**bolA – DNA-binding transcriptional dual regulator in Pseudomonas putida**

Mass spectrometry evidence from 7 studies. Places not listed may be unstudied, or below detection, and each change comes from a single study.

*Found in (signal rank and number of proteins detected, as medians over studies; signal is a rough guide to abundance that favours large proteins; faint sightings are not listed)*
  cultured cells — #1400 of 2600 (5 studies, 1100 to 2200)

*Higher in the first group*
  30 mM NaF vs no NaF in PP_3125 deletion [Pseudomonas putida KT2440 cells in early exponential growth]: 2× (n=3)
  0.2 mM NaF vs no NaF in crcB deletion [Pseudomonas putida KT2440 cells in early exponential growth]: 3.5× (n=3)

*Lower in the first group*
  acetate vs glucose as carbon source [Pseudomonas putida KT2440 wild-type strain cultures]: quantified only in WT glucose (n=3)
  glucose with acetate vs glucose alone [Pseudomonas putida KT2440 wild-type strain cultures]: 4× (n=3)
  48 h vs 8 h in deepwell plates [Pseudomonas putida KT2440 engineered strain 2595]: 1.6× (n=3)
  CRISPRi PP_0812+PP_0813 vs control strain [Pseudomonas putida KT2440 CRISPRi strains engineered for isoprenol production]: quantified only in control (n=3)
  0.5 uM PQQ vs DMSO, start-phase culture [Pseudomonas putida KT2440 cells]: 1.5× (n=4)